aglA1 (Alpha-glucosidase) in Rhizobium favelukesii

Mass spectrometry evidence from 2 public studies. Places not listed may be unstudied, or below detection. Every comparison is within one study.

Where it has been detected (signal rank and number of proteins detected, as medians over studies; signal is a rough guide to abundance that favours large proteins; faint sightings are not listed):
cultured cells | no. 480 of 3300 (1 study)

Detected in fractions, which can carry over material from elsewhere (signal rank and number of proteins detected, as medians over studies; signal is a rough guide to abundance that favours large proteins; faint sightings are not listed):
cultured cells, cytosol | no. 130 of 1800 (1 study)
cultured cells, membranes | no. 780 of 2800 (1 study)